**Candida albicans orf19.12091 – Putative tubulin tyrosine ligase**

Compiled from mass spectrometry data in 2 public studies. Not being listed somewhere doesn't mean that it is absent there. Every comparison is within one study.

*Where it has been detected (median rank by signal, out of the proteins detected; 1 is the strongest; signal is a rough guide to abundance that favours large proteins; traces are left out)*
  cultured cells; no. 1900 of 3300 (1 study)
  bone marrow-derived macrophages (Mus musculus with Candida albicans); no. 4500 of 9300 (1 study)

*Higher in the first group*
  Spider medium vs YNB minimal medium [Candida albicans SC5314 cells]: 1.9-fold (n=4)